**Pseudomonas aeruginosa ppa (Inorganic pyrophosphatase)**

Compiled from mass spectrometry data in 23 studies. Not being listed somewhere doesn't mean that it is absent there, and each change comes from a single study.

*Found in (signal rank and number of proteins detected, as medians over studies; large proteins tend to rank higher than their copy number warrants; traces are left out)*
- intracellular in epithelial cells (Pseudomonas aeruginosa with Homo sapiens); no. 180 of 4200 (1 study)
- cultured cells; no. 180 of 2700 (17 studies, middle half 120 to 360)
- cultured cells (Pseudomonas aeruginosa with Pseudomonas phage phiKZ); no. 520 of 3000 (2 studies, 180 to 860)
- cultured cells (Pseudomonas aeruginosa with Achromobacter xylosoxidans); no. 450 of 840 (1 study)
- pellicle biofilm; no. 730 of 1800 (1 study)
- cultured cells (Pseudomonas aeruginosa with Pseudomonas phage WCHPA-P1); no. 1500 of 3400 (1 study)

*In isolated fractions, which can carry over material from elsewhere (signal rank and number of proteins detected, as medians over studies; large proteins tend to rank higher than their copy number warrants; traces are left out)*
- cultured cells, soluble fraction; no. 72 of 2200 (1 study)
- cultured cells, membranes; no. 220 of 3600 (1 study)
- cultured cells, cell surface; no. 150 of 930 (1 study)
- cultured cells, extracellular vesicles; no. 470 of 1800 (1 study)

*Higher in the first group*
- nutrient-replete growth vs 48 h nitrogen starvation, in Pseudomonas aeruginosa UCBPP-PA14 cells in MOPS minimal medium: 2.5x (n=4)

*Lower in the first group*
- carbenicillin (4 h) vs untreated 4 h control, in Pseudomonas aeruginosa clinical isolate LESB58 grown in cation-adjusted Mueller-Hinton broth: 1.8x (n=4)

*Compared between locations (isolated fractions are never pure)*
- polyphosphate granule-enriched pellet vs whole cell lysate, in Pseudomonas aeruginosa UCBPP-PA14 cells grown in minimal medium: quantified only in Whole lysate (n=2)